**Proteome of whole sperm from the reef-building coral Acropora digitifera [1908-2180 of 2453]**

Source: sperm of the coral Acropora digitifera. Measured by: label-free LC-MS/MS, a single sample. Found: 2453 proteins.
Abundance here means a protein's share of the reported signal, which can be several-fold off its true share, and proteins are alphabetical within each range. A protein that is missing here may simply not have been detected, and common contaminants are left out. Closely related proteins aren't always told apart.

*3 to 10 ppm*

| id | protein |
| --- | --- |
| XP_015747222.1 | delta-aminolevulinic acid dehydratase-like |
| XP_015747823.1 | EH domain-containing protein 1-like |
| XP_015747829.1 | EH domain-containing protein 1-like |
| XP_015748060.1 | protein O-GlcNAcase-like |
| XP_015748136.1 | uncharacterized protein LOC107327930 |
| XP_015748373.1 | dihydropyrimidine dehydrogenase |
| XP_015748438.1 | MORN repeat-containing protein 5-like |
| XP_015748740.1 | putative D-cysteine desulfhydrase 1, mitochondrial |
| XP_015748856.1 | ankyrin repeat and EF-hand domain-containing protein 1-like |
| XP_015749151.1 | piezo-type mechanosensitive ion channel component 1-like |
| XP_015749654.1 | trafficking protein particle complex subunit 2-like protein |
| XP_015749953.1 | transmembrane protein 223-like |
| XP_015750023.1 | tetratricopeptide repeat protein 7B-like |
| XP_015750309.1 | universal stress protein Slr1101-like |
| XP_015750560.1 | inorganic pyrophosphatase-like, partial |
| XP_015750643.1 | 26S proteasome non-ATPase regulatory subunit 3-like |
| XP_015751070.1 | gephyrin-like |
| XP_015751095.1 | uridine 5'-monophosphate synthase-like, partial |
| XP_015751098.1 | succinate-semialdehyde dehydrogenase, mitochondrial-like |
| XP_015751204.1 | uridine 5'-monophosphate synthase-like |
| XP_015751452.1 | nucleoporin GLE1-like isoform X1 |
| XP_015751453.1 | nucleoporin GLE1-like isoform X2 |
| XP_015751455.1 | dehydrogenase/reductase SDR family member 7-like isoform X1 |
| XP_015751456.1 | dehydrogenase/reductase SDR family member 7-like isoform X2 |
| XP_015751457.1 | dehydrogenase/reductase SDR family member 7-like isoform X3 |
| XP_015751604.1 | hydroxymethylglutaryl-CoA lyase, mitochondrial-like isoform X1 |
| XP_015751605.1 | hydroxymethylglutaryl-CoA lyase, mitochondrial-like isoform X2 |
| XP_015751653.1 | protein disulfide isomerase-like 2-2 |
| XP_015751664.1 | syntaxin-16-like |
| XP_015751670.1 | adenylosuccinate synthetase-like |
| XP_015751676.1 | adenylosuccinate synthetase-like |
| XP_015751845.1 | leucine zipper transcription factor-like protein 1 |
| XP_015751932.1 | migration and invasion-inhibitory protein-like isoform X1 |
| XP_015751933.1 | migration and invasion-inhibitory protein-like isoform X2 |
| XP_015752076.1 | WD repeat and FYVE domain-containing protein 2-like isoform X1 |
| XP_015752078.1 | WD repeat and FYVE domain-containing protein 2-like isoform X2 |
| XP_015752088.1 | uncharacterized protein LOC107331913 |
| XP_015752157.1 | uncharacterized protein LOC107331978 isoform X1 |
| XP_015752158.1 | uncharacterized protein LOC107331978 isoform X2 |
| XP_015752195.1 | creatine kinase S-type, mitochondrial-like isoform X1 |
| XP_015752400.1 | E3 ubiquitin-protein ligase HECTD1-like, partial |
| XP_015752463.1 | alcohol dehydrogenase |
| XP_015752465.1 | alcohol dehydrogenase |
| XP_015752475.1 | uncharacterized protein LOC107332261 |
| XP_015752518.1 | ubiquitin carboxyl-terminal hydrolase 4-like |
| XP_015752560.1 | UPF0676 protein C1494.01-like |
| XP_015752633.1 | uncharacterized protein LOC107332416 |
| XP_015752654.1 | obg-like ATPase 1 |
| XP_015753010.1 | zinc-binding alcohol dehydrogenase domain-containing protein 2-like |
| XP_015753241.1 | quinone oxidoreductase 1-like isoform X2 |
| XP_015753259.1 | large proline-rich protein BAG6-like |
| XP_015753378.1 | presenilins-associated rhomboid-like protein, mitochondrial |
| XP_015753515.1 | arylacetamide deacetylase-like |
| XP_015753536.1 | glutamate-rich protein 3-like isoform X1 |
| XP_015753537.1 | glutamate-rich protein 3-like isoform X2 |
| XP_015753560.1 | vacuolar protein sorting-associated protein 26B-like |
| XP_015753754.1 | COP9 signalosome complex subunit 6-like |
| XP_015753805.1 | transcription elongation factor, mitochondrial-like |
| XP_015753904.1 | uncharacterized protein LOC107333590 isoform X1 |
| XP_015753905.1 | uncharacterized protein LOC107333590 isoform X2 |
| XP_015753936.1 | cation channel sperm-associated protein 2-like |
| XP_015754117.1 | growth hormone-regulated TBC protein 1-A-like |
| XP_015754145.1 | uncharacterized protein LOC107333792 isoform X1 |
| XP_015754146.1 | uncharacterized protein LOC107333792 isoform X1 |
| XP_015754147.1 | uncharacterized protein LOC107333792 isoform X2 |
| XP_015754148.1 | uncharacterized protein LOC107333792 isoform X3 |
| XP_015754149.1 | uncharacterized protein LOC107333792 isoform X3 |
| XP_015754455.1 | uncharacterized protein LOC107334074 |
| XP_015754675.1 | universal stress protein Slr1101-like |
| XP_015754886.1 | UDP-glucose 4-epimerase-like |
| XP_015754934.1 | extracellular signal-regulated kinase 2-like |
| XP_015754995.1 | protein FAM92A1-like |
| XP_015755002.1 | centrosomal protein of 72 kDa-like |
| XP_015755014.1 | inorganic pyrophosphatase-like, partial |
| XP_015755089.1 | mitochondrial folate transporter/carrier-like |
| XP_015755226.1 | regulator of chromosome condensation-like isoform X1 |
| XP_015755227.1 | regulator of chromosome condensation-like isoform X2 |
| XP_015755298.1 | nucleosome assembly protein 1-like 1 |
| XP_015755696.1 | LOW QUALITY PROTEIN: sorting nexin-30-like |
| XP_015755806.1 | centrosome and spindle pole associated protein 1-like |
| XP_015755943.1 | valine--tRNA ligase-like |
| XP_015755981.1 | transmembrane protein 249-like |
| XP_015756039.1 | L-threonine ammonia-lyase-like |
| XP_015756139.1 | alanine aminotransferase 2-like isoform X1 |
| XP_015756140.1 | alanine aminotransferase 2-like isoform X2 |
| XP_015756248.1 | uncharacterized protein LOC107335727 |
| XP_015756266.1 | ankyrin repeat and EF-hand domain-containing protein 1-like |
| XP_015756281.1 | transmembrane protein 223-like |
| XP_015756498.1 | dynactin subunit 2-like |
| XP_015756661.1 | E3 SUMO-protein ligase RanBP2-like isoform X1 |
| XP_015756662.1 | E3 SUMO-protein ligase RanBP2-like isoform X2 |
| XP_015756669.1 | DCN1-like protein 1 isoform X1 |
| XP_015756671.1 | DCN1-like protein 1 isoform X2 |
| XP_015756742.1 | deoxyribose-phosphate aldolase-like |
| XP_015756916.1 | IQ calmodulin-binding motif-containing protein 1-like, partial |
| XP_015756930.1 | regulation of enolase protein 1-like |
| XP_015757012.1 | bifunctional glutamate/proline--tRNA ligase-like |
| XP_015757037.1 | sodium bicarbonate transporter-like protein 11 |
| XP_015757042.1 | uncharacterized protein LOC107336481 |
| XP_015757240.1 | coiled-coil domain-containing protein 34-like |
| XP_015757427.1 | uncharacterized protein C19orf52-like |
| XP_015757449.1 | small nuclear ribonucleoprotein Sm D3-like |
| XP_015757755.1 | uncharacterized protein LOC107337148 |
| XP_015758242.1 | WAS protein family homolog 1-like |
| XP_015758248.1 | complex I intermediate-associated protein 30, mitochondrial-like |
| XP_015758296.1 | Golgi reassembly-stacking protein 2-like |
| XP_015758303.1 | protein EFR3 homolog B-like |
| XP_015758330.1 | calumenin-B-like isoform X1 |
| XP_015758331.1 | calumenin-B-like isoform X2 |
| XP_015758356.1 | centriole, cilia and spindle-associated protein-like |
| XP_015758666.1 | tyrosine-protein kinase CSK-like isoform X1 |
| XP_015758667.1 | tyrosine-protein kinase CSK-like isoform X1 |
| XP_015758670.1 | adenosine deaminase-like protein isoform X1 |
| XP_015758671.1 | adenosine deaminase-like protein isoform X2 |
| XP_015758943.1 | mitochondrial import inner membrane translocase subunit tim23-like |
| XP_015759262.1 | LOW QUALITY PROTEIN: coiled-coil domain-containing protein 171-like |
| XP_015759332.1 | LOW QUALITY PROTEIN: cytosolic 5'-nucleotidase 3A-like |
| XP_015759357.1 | CD63 antigen-like |
| XP_015759488.1 | LOW QUALITY PROTEIN: ubiquitin thioesterase Zranb1-like |
| XP_015759760.1 | uncharacterized HIT-like protein slr1234 |
| XP_015759867.1 | serine/threonine-protein kinase mTOR-like |
| XP_015760409.1 | nephrocystin-1-like isoform X1 |
| XP_015760671.1 | LOW QUALITY PROTEIN: cytoplasmic aconitate hydratase-like |
| XP_015760672.1 | echinoderm microtubule-associated protein-like 1, partial |
| XP_015760789.1 | mitochondrial import inner membrane translocase subunit Tim8 A-like |
| XP_015760919.1 | oxidoreductase NAD-binding domain-containing protein 1-like |
| XP_015760924.1 | serine/threonine-protein kinase OSR1-like |
| XP_015761470.1 | vacuolar protein sorting-associated protein 35-like |
| XP_015761489.1 | NADH dehydrogenase (ubiquinone) complex I, assembly factor 6-like |
| XP_015761508.1 | uncharacterized protein LOC107340655 |
| XP_015761514.1 | teneurin-1-like |
| XP_015761685.1 | calmodulin-like isoform X1 |
| XP_015761686.1 | calmodulin-like isoform X1 |
| XP_015761687.1 | calmodulin-like isoform X1 |
| XP_015761817.1 | cysteine-rich with EGF-like domain protein 2 isoform X1 |
| XP_015761818.1 | cysteine-rich with EGF-like domain protein 2 isoform X2 |
| XP_015761823.1 | ATP-dependent RNA helicase DDX3X-like |
| XP_015761955.1 | putative uncharacterized protein CXorf58 |
| XP_015762069.1 | mitochondrial enolase superfamily member 1-like |
| XP_015762339.1 | NADPH:adrenodoxin oxidoreductase, mitochondrial-like, partial |
| XP_015762534.1 | 40S ribosomal protein S9 |
| XP_015762535.1 | 40S ribosomal protein S9 |
| XP_015763234.1 | uncharacterized aarF domain-containing protein kinase 5-like |
| XP_015763349.1 | exocyst complex component 5-like |
| XP_015763445.1 | probable NADH dehydrogenase |
| XP_015763505.1 | ras-related protein Rab-9B-like |
| XP_015763520.1 | methylmalonic aciduria type A protein, mitochondrial-like |
| XP_015763580.1 | tetratricopeptide repeat protein 8-like |
| XP_015763620.1 | importin subunit beta-1-like |
| XP_015763719.1 | 60S acidic ribosomal protein P2-like |
| XP_015763949.1 | RNA-binding protein 8A-like |
| XP_015763951.1 | uncharacterized protein LOC107342946 |
| XP_015763983.1 | dmX-like protein 2 |
| XP_015764225.1 | elongation factor Ts, mitochondrial-like |
| XP_015764254.1 | 2-oxoisovalerate dehydrogenase subunit beta, mitochondrial-like |
| XP_015764345.1 | tetratricopeptide repeat protein 39C-like |
| XP_015764471.1 | tubby protein homolog, partial |
| XP_015764483.1 | exportin-6-like |
| XP_015764532.1 | calcyphosin-2-like |
| XP_015764585.1 | neurofascin-like isoform X1 |
| XP_015764586.1 | neurofascin-like isoform X2 |
| XP_015764697.1 | uncharacterized protein LOC107343632 isoform X3 |
| XP_015764709.1 | universal stress protein Slr1101-like |
| XP_015764754.1 | uncharacterized protein LOC107343684 |
| XP_015764829.1 | 14 kDa phosphohistidine phosphatase-like |
| XP_015764849.1 | mitochondrial carnitine/acylcarnitine carrier-like protein |
| XP_015764915.1 | U8 snoRNA-decapping enzyme-like |
| XP_015764999.1 | tectonic-3-like |
| XP_015765233.1 | LOW QUALITY PROTEIN: E3 ubiquitin-protein ligase arih1-like |
| XP_015765295.1 | farnesyl pyrophosphate synthase-like |
| XP_015765358.1 | lambda-crystallin-like isoform X1 |
| XP_015765359.1 | lambda-crystallin-like isoform X1 |
| XP_015765360.1 | lambda-crystallin-like isoform X1 |
| XP_015765361.1 | lambda-crystallin-like isoform X1 |
| XP_015765362.1 | lambda-crystallin-like isoform X1 |
| XP_015765741.1 | AP-3 complex subunit beta-1-like |
| XP_015766082.1 | uncharacterized protein LOC107344912 |
| XP_015766268.1 | haloacid dehalogenase-like hydrolase domain-containing protein 3 |
| XP_015766323.1 | gelsolin-like protein 1 |
| XP_015766529.1 | arachidonate 5-lipoxygenase-like |
| XP_015766566.1 | dipeptidyl peptidase 9-like |
| XP_015766697.1 | alanine aminotransferase 2-like |
| XP_015766881.1 | uncharacterized protein F13E9.13, mitochondrial-like |
| XP_015767154.1 | hepatocyte growth factor-regulated tyrosine kinase substrate-like |
| XP_015767289.1 | LOW QUALITY PROTEIN: patatin-like phospholipase domain-containing protein 7 |
| XP_015767372.1 | dnaJ homolog subfamily A member 1-like |
| XP_015767808.1 | ATP-binding cassette sub-family G member 4-like |
| XP_015767905.1 | multiple inositol polyphosphate phosphatase 1-like |
| XP_015768018.1 | acylamino-acid-releasing enzyme-like |
| XP_015768356.1 | cytoplasmic dynein 2 light intermediate chain 1-like |
| XP_015768408.1 | talin-1-like |
| XP_015768459.1 | WD repeat-containing protein 34-like, partial |
| XP_015769072.1 | phospholipase A-2-activating protein-like |
| XP_015769198.1 | LOW QUALITY PROTEIN: phosphoglucomutase-1-like |
| XP_015769226.1 | serine/arginine-rich splicing factor 1-like |
| XP_015769247.1 | NIF3-like protein 1 |
| XP_015769432.1 | intersectin-1-like |
| XP_015769615.1 | cysteine--tRNA ligase, cytoplasmic-like |
| XP_015769720.1 | N-acetylserotonin O-methyltransferase-like protein |
| XP_015769868.1 | mitochondrial uncoupling protein 4-like |
| XP_015769874.1 | NADH dehydrogenase (ubiquinone) complex I, assembly factor 6-like |
| XP_015770233.1 | mucosa-associated lymphoid tissue lymphoma translocation protein 1-like |
| XP_015770255.1 | uncharacterized protein LOC107348707 |
| XP_015770256.1 | uncharacterized protein LOC107348707 |
| XP_015770277.1 | potassium voltage-gated channel subfamily H member 2-like |
| XP_015770511.1 | uncharacterized protein LOC107348935 isoform X1 |
| XP_015770512.1 | uncharacterized protein LOC107348935 isoform X2 |
| XP_015770513.1 | uncharacterized protein LOC107348935 isoform X3 |
| XP_015770665.1 | protein SERAC1-like isoform X1 |
| XP_015770666.1 | protein SERAC1-like isoform X2 |
| XP_015770700.1 | uncharacterized protein LOC107349113 |
| XP_015770849.1 | vacuolar protein sorting-associated protein 45-like |
| XP_015770901.1 | neural cell adhesion molecule 2-like isoform X1 |
| XP_015770902.1 | neural cell adhesion molecule 2-like isoform X2 |
| XP_015771233.1 | ragulator complex protein LAMTOR1-like |
| XP_015771375.1 | testis-expressed sequence 36 protein-like |
| XP_015771443.1 | vacuolar-sorting protein SNF8-like |
| XP_015771548.1 | uncharacterized protein LOC107349871 |
| XP_015771763.1 | uncharacterized protein LOC107350039 isoform X2 |
| XP_015771812.1 | F-box only protein 7-like isoform X1 |
| XP_015771813.1 | F-box only protein 7-like isoform X2 |
| XP_015771986.1 | proline synthase co-transcribed bacterial homolog protein-like |
| XP_015772326.1 | coiled-coil and C2 domain-containing protein 1-like |
| XP_015772518.1 | inner centromere protein-like isoform X1 |
| XP_015772520.1 | centrosomal protein of 95 kDa-like isoform X2 |
| XP_015773130.1 | ketohexokinase-like |
| XP_015773373.1 | centrosomal protein of 76 kDa-like |
| XP_015773394.1 | LOW QUALITY PROTEIN: cystathionine gamma-synthase-like |
| XP_015773706.1 | uncharacterized protein LOC107351919 |
| XP_015773877.1 | cullin-4A-like |
| XP_015773986.1 | uncharacterized protein LOC107352157 |
| XP_015774288.1 | protein sel-1 homolog 1-like |
| XP_015774410.1 | hydroxymethylglutaryl-CoA lyase, mitochondrial-like |
| XP_015774584.1 | ankyrin repeat domain-containing protein 13D-like |
| XP_015774629.1 | ubiquitin-like protein 4A isoform X1 |
| XP_015774630.1 | ubiquitin-like protein 4A isoform X2 |
| XP_015774815.1 | protein arginine N-methyltransferase 5-like |
| XP_015775013.1 | nuclear pore complex protein Nup133-like |
| XP_015775076.1 | choline transporter-like protein 4 |
| XP_015775228.1 | meckelin-like, partial |
| XP_015775387.1 | cation channel sperm-associated protein subunit delta-like |
| XP_015775459.1 | uroporphyrinogen decarboxylase-like |
| XP_015775696.1 | exocyst complex component 6B-like, partial |
| XP_015776109.1 | vacuolar protein-sorting-associated protein 36-like |
| XP_015776428.1 | LOW QUALITY PROTEIN: kinesin-like protein KIF3A |
| XP_015776510.1 | uncharacterized protein LOC107354542 |
| XP_015776609.1 | cyclin-Y-like protein 1 |
| XP_015776716.1 | serine racemase-like |
| XP_015777163.1 | rho GTPase-activating protein 10-like |
| XP_015777347.1 | F-actin-capping protein subunit alpha-2-like isoform X3 |
| XP_015777348.1 | F-actin-capping protein subunit alpha-2-like isoform X4 |
| XP_015777478.1 | ubiquitin carboxyl-terminal hydrolase isozyme L3-like isoform X2 |
| XP_015777771.1 | nuclear pore complex protein DDB_G0274915-like |
| XP_015777775.1 | E3 ubiquitin-protein ligase TRIP12-like |
| XP_015777954.1 | protein OSCP1-like |
| XP_015778155.1 | DELTA-actitoxin-Ate1a-like |
| XP_015778410.1 | uncharacterized protein LOC107356298 |
| XP_015778497.1 | uncharacterized FAD-linked oxidoreductase YvdP-like |
| XP_015778592.1 | mitochondrial import inner membrane translocase subunit tim23-like |
| XP_015778822.1 | uncharacterized protein LOC107356709 |
| XP_015779181.1 | uncharacterized protein LOC107357055 isoform X1 |
| XP_015779183.1 | uncharacterized protein LOC107357055 isoform X1 |
| XP_015779184.1 | uncharacterized protein LOC107357055 isoform X2 |
| XP_015779259.1 | asparagine synthetase [glutamine-hydrolyzing]-like |
| XP_015779265.1 | ectonucleoside triphosphate diphosphohydrolase 2-like |
| XP_015779350.1 | RNA-binding protein 45-like |
| XP_015779421.1 | uncharacterized protein LOC107357295 |
| XP_015779653.1 | nicotinamide phosphoribosyltransferase-like |
| XP_015779750.1 | casein kinase I isoform alpha-like |
| XP_015780255.1 | UMP-CMP kinase-like |
| XP_015780580.1 | LOW QUALITY PROTEIN: breast carcinoma-amplified sequence 3 homolog |
| XP_015780717.1 | probable imidazolonepropionase |
| XP_015780719.1 | aminomethyltransferase, mitochondrial-like |